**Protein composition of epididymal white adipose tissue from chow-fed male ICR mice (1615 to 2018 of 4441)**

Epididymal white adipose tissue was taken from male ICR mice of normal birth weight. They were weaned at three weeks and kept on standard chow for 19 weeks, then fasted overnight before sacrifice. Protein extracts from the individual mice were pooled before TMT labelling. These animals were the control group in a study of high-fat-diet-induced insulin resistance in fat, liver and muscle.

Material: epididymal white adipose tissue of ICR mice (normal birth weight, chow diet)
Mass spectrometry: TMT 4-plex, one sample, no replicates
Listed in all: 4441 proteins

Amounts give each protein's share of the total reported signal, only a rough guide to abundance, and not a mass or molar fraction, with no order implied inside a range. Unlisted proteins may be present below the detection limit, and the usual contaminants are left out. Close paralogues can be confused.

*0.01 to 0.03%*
Actin-binding LIM protein 1 (Ablim1) [Q8K4G5]
Apoptotic chromatin condensation inducer in the nucleus (Acin1) [Q9JIX8]
Acylphosphatase-1 (Acyp1) [P56376]
Adenylosuccinate synthetase isozyme 2 (Adss2) [P46664]
Arf-GAP domain and FG repeat-containing protein 1 (Agfg1) [Q8K2K6]
Protein argonaute-2 (Ago2) [Q8CJG0]
Anterior gradient protein 2 homolog (Agr2) [O88312]
Aldo-keto reductase family 1 member C13 (Akr1c13) [Q8VC28]
Succinate-semialdehyde dehydrogenase, mitochondrial (Aldh5a1) [Q8BWF0]
Alpha-1,3/1,6-mannosyltransferase ALG2 (Alg2) [Q9DBE8]
Rabankyrin-5 (Ankfy1) [Q810B6]
Apoptosis inhibitor 5 (Api5) [O35841]
Rho guanine nucleotide exchange factor 1 (Arhgef1) [Q61210]
V-type proton ATPase subunit D (Atp6v1d) [P57746]
Bcl-2-like protein 15 (Bcl2l15) [Q08ED0]
Transcription factor BTF3 homolog 4 (Btf3l4) [Q9CQH7]
Complement component C8 gamma chain (C8g) [Q8VCG4]
Multifunctional protein CAD (Cad) [B2RQC6]
Calreticulin (Calr) [P14211]
Calcium-regulated heat stable protein 1 (Carhsp1) [Q9CR86]
Caspase-3 (Casp3) [P70677]
Caspase-8 (Casp8) [O89110]
Girdin (Ccdc88a) [Q5SNZ0]
CD2-associated protein (Cd2ap) [Q9JLQ0]
Platelet glycoprotein 4 (Cd36) [Q08857]
Serine/threonine-protein kinase MRCK beta (Cdc42bpb) [Q7TT50]
Cadherin-1 (Cdh1) [P09803]
Cadherin EGF LAG seven-pass G-type receptor 3 (Celsr3) [Q91ZI0]
Charged multivesicular body protein 1B1 (Chmp1b1/Chmp1b2) [Q99LU0]
C-type lectin domain family 10 member A (Clec10a) [P49300]
Putative lipid scramblase CLPTM1 (Clptm1) [Q8VBZ3]
Collagen alpha-2(V) chain (Col5a2) [Q3U962]
Coatomer subunit gamma-2 (Copg2) [Q9QXK3]
COP9 signalosome complex subunit 6 (Cops6) [O88545]
Cytochrome c oxidase subunit 5A, mitochondrial (Cox5a) [P12787]
Cytochrome c oxidase subunit 6B1 (Cox6b1) [P56391]
Cytochrome c oxidase subunit 6C (Cox6c) [Q9CPQ1]
Cytochrome c oxidase subunit 7A2-like, mitochondrial (Cox7a2l) [Q61387]
Cytochrome c oxidase subunit 7B, mitochondrial (Cox7b) [P56393]
Casein kinase II subunit beta (Csnk2b) [P67871]
Cystatin-C (Cst3) [P21460]
Cathepsin S (Ctss) [O70370]
Cullin-2 (Cul2) [Q9D4H8]
2-oxoadipate dehydrogenase complex component E1 (Dhtkd1) [A2ATU0]
Dystrophin (Dmd) [P11531]
DnaJ homolog subfamily A member 4 (Dnaja4) [Q9JMC3]
DnaJ homolog subfamily C member 8 (Dnajc8) [Q6NZB0]
Dynamin-3 (Dnm3) [Q8BZ98]
Dipeptidase 1 (Dpep1) [P31428]
Dipeptidase 3 (Dpep3) [Q9DA79]
Dolichol-phosphate mannosyltransferase subunit 1 (Dpm1) [O70152]
Dynein light chain 1, cytoplasmic (Dynll1) [P63168]
Endonuclease/exonuclease/phosphatase family domain-containing protein 1 (Eepd1) [Q3TGW2]
Eukaryotic translation initiation factor 2A (Eif2a) [Q8BJW6]
Translation initiation factor eIF2B subunit beta (Eif2b2) [Q99LD9]
Eukaryotic translation initiation factor 4 gamma 2 (Eif4g2) [Q62448]
Eukaryotic translation initiation factor 6 (Eif6) [O55135]
ELAV-like protein 1 (Elavl1) [P70372]
Engulfment and cell motility protein 1 (Elmo1) [Q8BPU7]
ER membrane protein complex subunit 3 (Emc3) [Q99KI3]
Ectonucleoside triphosphate diphosphohydrolase 2 (Entpd2) [O55026]
Enhancer of rudimentary homolog (Erh) [P84089]
Endoplasmic reticulum lectin 1 (Erlec1) [Q8VEH8]
Erlin-1 (Erlin1) [Q91X78]
Exocyst complex component 4 (Exoc4) [O35382]
Oxaloacetate tautomerase Fahd2a, mitochondrial (Fahd2a) [Q3TC72]
Protein Noxp20 (Fam114a1) [Q9D281]
Protein FAM162A (Fam162a) [Q9D6U8]
Glycosaminoglycan xylosylkinase (Fam20b) [Q8VCS3]
Ferrochelatase, mitochondrial (Fech) [P22315]
Fermitin family homolog 3 (Fermt3) [Q8K1B8]
Peptidyl-prolyl cis-trans isomerase FKBP8 (Fkbp8) [O35465]
FAD synthase (Flad1) [Q8R123]
Fragile X messenger ribonucleoprotein 1 (Fmr1) [P35922]
Ras GTPase-activating protein-binding protein 2 (G3bp2) [P97379]
Lysosomal alpha-glucosidase (Gaa) [P70699]
Gamma-aminobutyric acid receptor-associated protein-like 2 (Gabarapl2) [P60521]
Cyclin-G-associated kinase (Gak) [Q99KY4]
Guanidinoacetate N-methyltransferase (Gamt) [O35969]
Mannose-1-phosphate guanylyltransferase regulatory subunit alpha (Gmppa) [Q922H4]
Guanine nucleotide-binding protein G(i) subunit alpha-3 (Gnai3) [Q9DC51]
GrpE protein homolog 1, mitochondrial (Grpel1) [Q99LP6]
Glutathione reductase, mitochondrial (Gsr) [P47791]
Glutathione S-transferase theta-2 (Gstt2) [Q61133]
Glutathione S-transferase theta-3 (Gstt3) [Q99L20]
Histone H1.0 (H1-0) [P10922]
H-2 class II histocompatibility antigen, A-Q alpha chain (H2-Aa) [P04227]
2-Hydroxyacid oxidase 1 (Hao1) [Q9WU19]
Beta-hexosaminidase subunit alpha (Hexa) [P29416]
Hepatocyte growth factor-regulated tyrosine kinase substrate (Hgs) [Q99LI8]
Hexokinase-3 (Hk3) [Q3TRM8]
Heterogeneous nuclear ribonucleoprotein A0 (Hnrnpa0) [Q9CX86]
Heterogeneous nuclear ribonucleoprotein U-like protein 2 (Hnrnpul2) [Q00PI9]
Hemopexin (Hpx) [Q91X72]
GTPase HRas (Hras) [Q61411]
Heat shock protein HSP 90-alpha (Hsp90aa1) [P07901]
Heat shock 70 kDa protein 12B (Hspa12b) [Q9CZJ2]
Heat shock protein beta-6 (Hspb6) [Q5EBG6]
Gamma-interferon-inducible lysosomal thiol reductase (Ifi30) [Q9ESY9]
Cation-independent mannose-6-phosphate receptor (Igf2r) [Q07113]
Importin-9 (Ipo9) [Q91YE6]
Inter-alpha-trypsin inhibitor heavy chain H5 (Itih5) [Q8BJD1]
Inosine triphosphate pyrophosphatase (Itpa) [Q9D892]
Junction plakoglobin (Jup) [Q02257]
Katanin p60 ATPase-containing subunit A1 (Katna1/Katnal1) [Q9WV86]
Kinesin-like protein KIF1C (Kif1c) [O35071]
Kynurenine--oxoglutarate transaminase 3 (Kyat3) [Q71RI9]
Ragulator complex protein LAMTOR1 (Lamtor1) [Q9CQ22]
Ragulator complex protein LAMTOR5 (Lamtor5) [Q9D1L9]
LIM domain-binding protein 3 (Ldb3) [Q9JKS4]
Galectin-3 (Lgals3) [P16110]
LIM domain and actin-binding protein 1 (Lima1) [Q9ERG0]
Leucine-rich repeat-containing protein 47 (Lrrc47) [Q505F5]
Lanosterol synthase (Lss) [Q8BLN5]
Tyrosine-protein kinase Lyn (Lyn) [P25911]
Protein LZIC (Lzic) [Q8K3C3]
Core histone macro-H2A.2 (Macroh2a2) [Q8CCK0]
Protein mago nashi homolog 2 (Magohb/Magoh) [Q9CQL1]
Microtubule-associated protein 1A (Map1a) [Q9QYR6]
Dual specificity mitogen-activated protein kinase kinase 1 (Map2k1) [P31938]
Mitogen-activated protein kinase 14 (Mapk14) [P47811]
Methionine--tRNA ligase, cytoplasmic (Mars1) [Q68FL6]
Muscleblind-like protein 1 (Mbnl1/Mbnl3/Mbnl2) [Q9JKP5]
Mitochondrial calcium uniporter regulator 1 (Mcur1) [Q9CXD6]
NAD-dependent malic enzyme, mitochondrial (Me2) [Q99KE1]
Methionine aminopeptidase 2 (Metap2) [O08663]
Mitofusin-2 (Mfn2) [Q80U63]
Macrophage migration inhibitory factor (Mif) [P34884]
MOB kinase activator 1A (Mob1a/Mob1b) [Q921Y0]
Motile sperm domain-containing protein 2 (Mospd2) [Q9CWP6]
Methylthioribose-1-phosphate isomerase (Mri1) [Q9CQT1]
Bifunctional methylenetetrahydrofolate dehydrogenase/cyclohydrolase, mitochondrial (Mthfd2) [P18155]
Myeloid-derived growth factor (Mydgf) [Q9CPT4]
N-acylethanolamine-hydrolyzing acid amidase (Naaa) [Q9D7V9]
Neural cell adhesion molecule 1 (Ncam1) [P13595]
Cytoplasmic protein NCK2 (Nck2) [O55033]
Nck-associated protein 1 (Nckap1) [P28660]
BOS complex subunit NCLN (Ncln) [Q8VCM8]
Protein NDRG1 (Ndrg1) [Q62433]
NADH dehydrogenase [ubiquinone] 1 alpha subcomplex assembly factor 2 (Ndufaf2) [Q59J78]
NADH dehydrogenase [ubiquinone] 1 beta subcomplex subunit 10 (Ndufb10) [Q9DCS9]
NADH dehydrogenase [ubiquinone] 1 beta subcomplex subunit 6 (Ndufb6) [Q3UIU2]
NADH dehydrogenase [ubiquinone] 1 beta subcomplex subunit 7 (Ndufb7) [Q9CR61]
NADH dehydrogenase [ubiquinone] iron-sulfur protein 6, mitochondrial (Ndufs6) [P52503]
Neudesin (Nenf) [Q9CQ45]
Glycylpeptide N-tetradecanoyltransferase 1 (Nmt1) [O70310]
Nucleolar protein 56 (Nop56) [Q9D6Z1]
5'(3')-deoxyribonucleotidase, cytosolic type (Nt5c) [Q9JM14]
Cytosolic purine 5'-nucleotidase (Nt5c2) [Q3V1L4]
5'-nucleotidase (Nt5e) [Q61503]
OCIA domain-containing protein 2 (Ociad2) [Q9D8W7]
Outer dense fiber protein 2 (Odf2) [A3KGV1]
Optic atrophy 3 protein homolog (Opa3) [Q505D7]
Polyadenylate-binding protein 2 (Pabpn1) [Q8CCS6]
Platelet-activating factor acetylhydrolase IB subunit alpha1 (Pafah1b3) [Q61205]
Ethanolamine-phosphate cytidylyltransferase (Pcyt2) [Q922E4]
Programmed cell death protein 4 (Pdcd4) [Q61823]
Programmed cell death protein 5 (Pdcd5) [P56812]
Peroxisomal membrane protein PEX14 (Pex14) [Q9R0A0]
Phosphoribosylformylglycinamidine synthase (Pfas) [Q5SUR0]
Prefoldin subunit 2 (Pfdn2) [O70591]
Phosphatidylinositol 5-phosphate 4-kinase type-2 gamma (Pip4k2c) [Q91XU3]
Pyruvate kinase PKLR (Pklr) [P53657]
Phospholipase B-like 1 (Plbd1) [Q8VCI0]
1-phosphatidylinositol 4,5-bisphosphate phosphodiesterase beta-3 (Plcb3) [P51432]
Mitochondrial-processing peptidase subunit beta (Pmpcb) [Q9CXT8]
GDP-fucose protein O-fucosyltransferase 2 (Pofut2) [Q8VHI3]
Protein O-glucosyltransferase 1 (Poglut1) [Q8BYB9]
Serum paraoxonase/arylesterase 1 (Pon1) [P52430]
Protein phosphatase 1F (Ppm1f) [Q8CGA0]
Serine/threonine-protein phosphatase 6 catalytic subunit (Ppp6c) [Q9CQR6]
Bone marrow proteoglycan (Prg2) [Q61878]
Protein arginine N-methyltransferase 1 (Prmt1) [Q9JIF0]
Ribose-phosphate pyrophosphokinase 2 (Prps2) [Q9CS42]
Prostamide/prostaglandin F synthase (Prxl2b) [Q9DB60]
26S proteasome non-ATPase regulatory subunit 7 (Psmd7) [P26516]
Polypyrimidine tract-binding protein 3 (Ptbp3) [Q8BHD7]
Prostacyclin synthase (Ptgis) [O35074]
Poly(U)-binding-splicing factor PUF60 (Puf60) [Q3UEB3]
Apoptosis-associated speck-like protein containing a CARD (Pycard) [Q9EPB4]
Glycogen phosphorylase, muscle form (Pygm) [Q9WUB3]
Pyridine nucleotide-disulfide oxidoreductase domain-containing protein 2 (Pyroxd2) [Q3U4I7]
Sulfhydryl oxidase 2 (Qsox2) [Q3TMX7]
Ras-related protein Rab-12 (Rab12) [P35283]
RNA-binding protein 8A (Rbm8a) [Q9CWZ3]
Protein RCC2 (Rcc2) [Q8BK67]
Retinol dehydrogenase 11 (Rdh11) [Q9QYF1]
Retinol dehydrogenase 14 (Rdh14) [Q9ERI6]
Antiviral innate immune response receptor RIG-I (Rigi) [Q6Q899]
Regulator of microtubule dynamics protein 3 (Rmdn3) [Q3UJU9]
Large ribosomal subunit protein eL24 (Rpl24) [Q8BP67]
Large ribosomal subunit protein eL30 (Rpl30) [P62889]
Large ribosomal subunit protein eL42 (Rpl36a) [P83882]
Large ribosomal subunit protein uL2 (Rpl8) [P62918]
Large ribosomal subunit protein uL6 (Rpl9) [P51410]
Small ribosomal subunit protein uS8 (Rps15a) [P62245]
Small ribosomal subunit protein uS12 (Rps23) [P62267]
Small ribosomal subunit protein eS25 (Rps25) [P62852]
Small ribosomal subunit protein eS28 (Rps28) [P62858]
Protein S100-A4 (S100a4) [P07091]
Protein S100-A9 (S100a9) [P31725]
Septin-8 (Septin8) [Q8CHH9]
Histone-lysine N-methyltransferase SETD7 (Setd7) [Q8VHL1]
Splicing factor 3A subunit 1 (Sf3a1) [Q8K4Z5]
Splicing factor 3A subunit 3 (Sf3a3) [Q9D554]
Endophilin-A2 (Sh3gl1) [Q62419]
SH3 domain-containing kinase-binding protein 1 (Sh3kbp1) [Q8R550]
Neutral amino acid transporter B(0) (Slc1a5) [P51912]
Solute carrier family 25 member 35 (Slc25a35) [Q5SWT3]
Sphingomyelin phosphodiesterase 2 (Smpd2) [O70572]
Spermidine synthase (Srm) [Q64674]
Serrate RNA effector molecule homolog (Srrt) [Q99MR6]
Beta-galactoside alpha-2,6-sialyltransferase 1 (St6gal1) [Q64685]
Syntaxin-4 (Stx4) [P70452]
Sulfotransferase 1A1 (Sult1a1) [P52840]
Sulfotransferase 1E1 (Sult1e1) [P49891]
Surfeit locus protein 4 (Surf4) [Q64310]
Seminal vesicle secretory protein 3A (Svs3a) [F2Z472]
Seminal vesicle secretory protein 4 (Svs4) [P18419]
Synaptophysin-like protein 1 (Sypl1) [O09117]
Tapasin (Tapbp) [Q9R233]
Testis-expressed protein 15 (Tex15) [F8VPN2]
Transferrin receptor protein 1 (Tfrc) [Q62351]
Transforming growth factor beta-1-induced transcript 1 protein (Tgfb1i1) [Q62219]
Mitochondrial import inner membrane translocase subunit TIM50 (Timm50) [Q9D880]
Voltage-gated monoatomic cation channel TMEM109 (Tmem109) [Q3UBX0]
Tensin-2 (Tns2) [Q8CGB6]
Target of Myb1 membrane trafficking protein (Tom1) [O88746]
DNA topoisomerase 2-beta (Top2b) [Q64511]
Trafficking protein particle complex subunit 12 (Trappc12) [Q8K2L8]
Trafficking regulator of GLUT4 1 (Trarg1) [Q8C838]
Elongation factor Ts, mitochondrial (Tsfm) [Q9CZR8]
Translin-associated protein X (Tsnax) [Q9QZE7]
Thioredoxin domain-containing protein 17 (Txndc17) [Q9CQM5]
Splicing factor U2AF 35 kDa subunit (U2af1) [Q9D883]
UDP-N-acetylhexosamine pyrophosphorylase (Uap1) [Q91YN5]
NEDD8-activating enzyme E1 catalytic subunit (Uba3) [Q8C878]
Ubiquilin-2 (Ubqln2) [Q9QZM0]
E3 ubiquitin-protein ligase UBR2 (Ubr2) [Q6WKZ8]
E3 ubiquitin-protein ligase UBR4 (Ubr4) [A2AN08]
Ubiquitin carboxyl-terminal hydrolase isozyme L3 (Uchl3/Uchl4) [Q9JKB1]
Ubiquitin recognition factor in ER-associated degradation protein 1 (Ufd1) [P70362]
E3 UFM1-protein ligase 1 (Ufl1) [Q8CCJ3]
Ufm1-specific protease 2 (Ufsp2) [Q99K23]
UDP-glucuronosyltransferase 1A7 (Ugt1a7) [Q6ZQM8]
Uricase (Uox) [P25688]
Cytochrome b-c1 complex subunit 8 (Uqcrq) [Q9CQ69]
Uroporphyrinogen decarboxylase (Urod) [P70697]
Ubiquitin carboxyl-terminal hydrolase 4 (Usp4) [P35123]
Ubiquitin carboxyl-terminal hydrolase 7 (Usp7) [Q6A4J8]
Protein VAC14 homolog (Vac14) [Q80WQ2]
Vacuolar protein-sorting-associated protein 36 (Vps36) [Q91XD6]
Serine/threonine-protein kinase WNK1 (Wnk1) [P83741]

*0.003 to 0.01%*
4-aminobutyrate aminotransferase, mitochondrial (Abat) [P61922]
sn-1-specific diacylglycerol lipase ABHD11 (Abhd11) [Q8K4F5]
Long-chain-fatty-acid--CoA ligase 4 (Acsl4) [Q9QUJ7]
Aminoacylase-1 (Acy1) [Q99JW2]
Aldose reductase-related protein 2 (Akr1b8) [P45377]
AMP deaminase 3 (Ampd3) [O08739]
MICOS complex subunit Mic26 (Apoo) [Q9DCZ4]
ADP-ribosylation factor GTPase-activating protein 2 (Arfgap2) [Q99K28]
Aryl hydrocarbon receptor nuclear translocator 2 (Arnt2/Arnt) [Q61324]
Outer mitochondrial transmembrane helix translocase (Atad1) [Q9D5T0]
Sodium/potassium-transporting ATPase subunit beta-1 (Atp1b1) [P14094]
ATP synthase F(1) complex subunit delta, mitochondrial (Atp5f1d) [Q9D3D9]
ATP synthase F(0) complex subunit f, mitochondrial (Atp5mf) [P56135]
Ataxin-2-like protein (Atxn2l) [Q7TQH0]
Zinc-alpha-2-glycoprotein (Azgp1) [Q64726]
Barrier-to-autointegration factor (Banf1) [O54962]
B-cell receptor-associated protein 29 (Bcap29) [Q61334]
BRI3-binding protein (Bri3bp) [Q8BXV2]
Chromobox protein homolog 5 (Cbx5) [Q61686]
CD9 antigen (Cd9) [P40240]
Cell adhesion molecule CEACAM10 (Ceacam10) [Q61400]
Carboxylesterase 3A (Ces3a) [Q63880]
Charged multivesicular body protein 5 (Chmp5) [Q9D7S9]
Procollagen galactosyltransferase 1 (Colgalt1) [Q8K297]
COMM domain-containing protein 2 (Commd2) [Q8BXC6]
COP9 signalosome complex subunit 8 (Cops8) [Q8VBV7]
Complement component receptor 1-like protein (Cr1l) [Q64735]
Cullin-1 (Cul1) [Q9WTX6]
Protein CASP (Cux1) [P70403]
NADH-cytochrome b5 reductase 1 (Cyb5r1) [Q9DB73]
Cytochrome P450 4V2 (Cyp4v2) [Q9DBW0]
Probable ATP-dependent RNA helicase DDX46 (Ddx46) [Q569Z5]
DnaJ homolog subfamily C member 7 (Dnajc7) [Q9QYI3]
Dedicator of cytokinesis protein 1 (Dock1) [Q8BUR4]
D-aminoacyl-tRNA deacylase 1 (Dtd1) [Q9DD18]
Enoyl-CoA hydratase domain-containing protein 2, mitochondrial (Echdc2) [Q3TLP5]
Enoyl-CoA hydratase domain-containing protein 3, mitochondrial (Echdc3) [Q9D7J9]
Protein EFR3 homolog A (Efr3a) [Q8BG67]
Eukaryotic initiation factor 4A-II (Eif4a2) [P10630]
Eukaryotic translation initiation factor 4E (Eif4e) [P63073]
ELKS/Rab6-interacting/CAST family member 1 (Erc1) [Q99MI1]
FK506-binding protein 15 (Fkbp15) [Q6P9Q6]
Peptidyl-prolyl cis-trans isomerase FKBP1A (Fkbp1a) [P26883]
Formin-binding protein 1 (Fnbp1) [Q80TY0]
FUN14 domain-containing protein 2 (Fundc2) [Q9D6K8]
Lysosomal acid glucosylceramidase (Gba1) [P17439]
Glycine cleavage system H protein, mitochondrial (Gcsh) [Q91WK5]
Gap junction alpha-8 protein (Gja8) [P28236]
Guanine nucleotide-binding protein G(I)/G(S)/G(O) subunit gamma-12 (Gng12) [Q9DAS9]
Gephyrin (Gphn) [Q8BUV3]
Guanylate kinase (Guk1) [Q64520]
Histamine N-methyltransferase (Hnmt) [Q91VF2]
Heterogeneous nuclear ribonucleoprotein D-like (Hnrnpdl) [Q9Z130]
Heterogeneous nuclear ribonucleoprotein H2 (Hnrnph2) [P70333]
Isopentenyl-diphosphate Delta-isomerase 1 (Idi1) [P58044]
Interferon-activable protein 202 (Ifi202) [Q9R002]
Immunoglobulin-binding protein 1 (Igbp1) [Q61249]
Ig gamma-2A chain C region, A allele (Ighg/Ighg2a) [P01863]
Inosine-5'-monophosphate dehydrogenase 2 (Impdh2) [P24547]
Inverted formin-2 (Inf2) [Q0GNC1]
Importin-7 (Ipo7) [Q9EPL8]
Inter-alpha-trypsin inhibitor heavy chain H1 (Itih1) [Q61702]
Intersectin-1 (Itsn1) [Q9Z0R4]
KH domain-containing, RNA-binding, signal transduction-associated protein 1 (Khdrbs1) [Q60749]
Glutathione S-transferase LANCL1 (Lancl1) [O89112]
Epididymal-specific lipocalin-8 (Lcn8) [Q924P3]
Lysophospholipid acyltransferase 5 (Lpcat3) [Q91V01]
U6 snRNA-associated Sm-like protein LSm8 (Lsm8) [Q6ZWM4]
Lymphocyte-specific protein 1 (Lsp1) [P19973]
Cation-dependent mannose-6-phosphate receptor (M6pr) [P24668]
Microtubule-associated protein RP/EB family member 2 (Mapre2) [Q8R001]
Malignant T-cell-amplified sequence 1 (Mcts1) [Q9DB27]
Methyl-CpG-binding protein 2 (Mecp2) [Q9Z2D6]
Protein MEMO1 (Memo1) [Q91VH6]
Methionine aminopeptidase 1 (Metap1) [Q8BP48]
MMS19 nucleotide excision repair protein homolog (Mms19) [Q9D071]
Mitochondrial pyruvate carrier 1 (Mpc1) [P63030]
MAGUK p55 subfamily member 7 (Mpp7) [Q8BVD5]
Small ribosomal subunit protein mS22 (Mrps22) [Q9CXW2]
Major urinary protein 20 (Mup20) [Q5FW60]
Myeloid-associated differentiation marker (Myadm) [O35682]
Unconventional myosin-IXb (Myo9b) [Q9QY06]
NEDD8-activating enzyme E1 regulatory subunit (Nae1) [Q8VBW6]
NADH dehydrogenase [ubiquinone] 1 alpha subcomplex subunit 12 (Ndufa12) [Q7TMF3]
NADH dehydrogenase [ubiquinone] 1 beta subcomplex subunit 4 (Ndufb4) [Q9CQC7]
NADH dehydrogenase [ubiquinone] iron-sulfur protein 5 (Ndufs5) [Q99LY9]
Cysteine desulfurase (Nfs1) [Q9Z1J3]
Ribosyldihydronicotinamide dehydrogenase [quinone] (Nqo2) [Q9JI75]
RNA cytosine C(5)-methyltransferase NSUN2 (Nsun2) [Q1HFZ0]
Diphosphoinositol polyphosphate phosphohydrolase 3-beta (Nudt11/Nudt10/Nudt4) [P0C028]
Nuclear pore complex protein Nup107 (Nup107) [Q8BH74]
Nuclear pore complex protein Nup155 (Nup155) [Q99P88]
Oxysterol-binding protein-related protein 9 (Osbpl9) [A2A8Z1]
MLV-related proviral Env polyprotein (P10404)
Papilin (Papln) [Q9EPX2]
PRKC apoptosis WT1 regulator protein (Pawr) [Q925B0]
Phosphoenolpyruvate carboxykinase [GTP], mitochondrial (Pck2) [Q8BH04]
Peroxisomal biogenesis factor 3 (Pex3) [Q9QXY9]
Phytanoyl-CoA dioxygenase, peroxisomal (Phyh) [O35386]
Procollagen-lysine,2-oxoglutarate 5-dioxygenase 1 (Plod1) [Q9R0E2]
Serine/threonine-protein phosphatase PP1-beta catalytic subunit (Ppp1cb) [P62141]
Lysosomal Pro-X carboxypeptidase (Prcp) [Q7TMR0]
Peroxiredoxin-4 (Prdx4) [O08807]
Guanine nucleotide-exchange factor SEC12 (Preb) [Q9WUQ2]
5'-AMP-activated protein kinase subunit gamma-1 (Prkag1) [O54950]
Protein kinase C delta type (Prkcd) [P28867]
Proteasome subunit beta type-9 (Psmb9) [P28076]
Tyrosine-protein phosphatase non-receptor type 23 (Ptpn23) [Q6PB44]
Peptidyl-tRNA hydrolase 2, mitochondrial (Ptrh2) [Q8R2Y8]
Rab3 GTPase-activating protein catalytic subunit (Rab3gap1) [Q80UJ7]
Rab GTPase-binding effector protein 2 (Rabep2) [Q91WG2]
Ras-related protein Ral-B (Ralb) [Q9JIW9]
Mitochondrial Rho GTPase 1 (Rhot1) [Q8BG51]
Roundabout homolog 4 (Robo4) [Q8C310]
Large ribosomal subunit protein uL15 (Rpl27a) [P14115]
Small ribosomal subunit protein eS26 (Rps26) [P62855]
Small ribosomal subunit protein eS27 (Rps27) [Q6ZWU9]
Selenoprotein F (Selenof) [Q9ERR7]
Heparin cofactor 2 (Serpind1) [P49182]
Epsilon-sarcoglycan (Sgce) [O70258]
Superkiller complex protein 8 (Skic8) [Q9ERF3]
Long-chain fatty acid transport protein 4 (Slc27a4) [Q91VE0]
WD40 repeat-containing protein SMU1 (Smu1) [Q3UKJ7]
Sperm acrosome membrane-associated protein 3 (Spaca3) [Q9D9X8]
Proto-oncogene tyrosine-protein kinase Src (Src) [P05480]
Serine/arginine-rich splicing factor 2 (Srsf2) [Q62093]
Translocon-associated protein subunit delta (Ssr4) [Q62186]
START domain-containing protein 10 (Stard10) [Q9JMD3]
Serine/threonine-protein kinase 24 (Stk24) [Q99KH8]
Syntaxin-binding protein 3 (Stxbp3) [Q60770]
Seminal vesicle secretory protein 5 (Svs5) [P30933]
Testin (Tes) [P47226]
Thyroid hormone receptor-associated protein 3 (Thrap3) [Q569Z6]
THUMP domain-containing protein 1 (Thumpd1) [Q99J36]
Transmembrane 9 superfamily member 1 (Tm9sf1) [Q9DBU0]
Transmembrane protein 135 (Tmem135) [Q9CYV5]
Transmembrane protein 245 (Tmem245) [B1AZA5]
Tripeptidyl-peptidase 1 (Tpp1) [O89023]
Tubulin polymerization-promoting protein (Tppp) [Q7TQD2]
Cdc42-interacting protein 4 (Trip10) [Q8CJ53]
CCA tRNA nucleotidyltransferase 1, mitochondrial (Trnt1) [Q8K1J6]
Tetratricopeptide repeat protein 7B (Ttc7b) [E9Q6P5]
Twinfilin-2 (Twf2) [Q9Z0P5]
Thioredoxin reductase 2, mitochondrial (Txnrd2) [Q9JLT4]
Ubiquitin-conjugating enzyme E2 D2 (Ube2d2) [P62838]
Ubiquitin-conjugating enzyme E2 G1 (Ube2g1) [P62254]
Ubiquitin-conjugating enzyme E2 Z (Ube2z) [Q3UE37]
UBX domain-containing protein 1 (Ubxn1) [Q922Y1]
Ubiquitin carboxyl-terminal hydrolase isozyme L5 (Uchl5) [Q9WUP7]
YTH domain-containing family protein 3 (Ythdf3) [Q8BYK6]
Zona pellucida-binding protein 1 (Zpbp) [Q62522]